**Nuclear fraction proteome of mouse C2C12 myoblasts after Psme3 knockdown versus control siRNA**

PSME3 (PA28γ) is a nuclear proteasome activator that binds active promoters and interacts with transcriptional regulators; in this study, however, its loss did not globally alter transcription, and it regulated myoblast migration and differentiation independently of the proteasome. Mouse C2C12 myoblasts were given siRNA against Psme3 or a control siRNA against luciferase, and nuclear fractions were compared by label-free mass spectrometry.

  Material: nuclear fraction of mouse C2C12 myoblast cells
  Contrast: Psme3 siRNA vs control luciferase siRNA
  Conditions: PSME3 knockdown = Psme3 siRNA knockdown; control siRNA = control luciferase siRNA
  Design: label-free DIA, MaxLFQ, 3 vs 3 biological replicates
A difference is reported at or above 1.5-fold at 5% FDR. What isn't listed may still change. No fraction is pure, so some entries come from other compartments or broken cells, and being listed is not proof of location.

Of 5669 proteins compared, none was higher and 1 lower in “PSME3 knockdown” than in “control siRNA”.

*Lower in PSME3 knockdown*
Symbol,Protein id,Protein name,Fold change,Replicates agreeing,q
Psme3,P61290,Proteasome activator complex subunit 3,5.4×,3/3,0.001

PSME3 itself falls about fivefold, confirming effective knockdown; with three replicates per group and a strict test, smaller changes in other nuclear proteins may go undetected.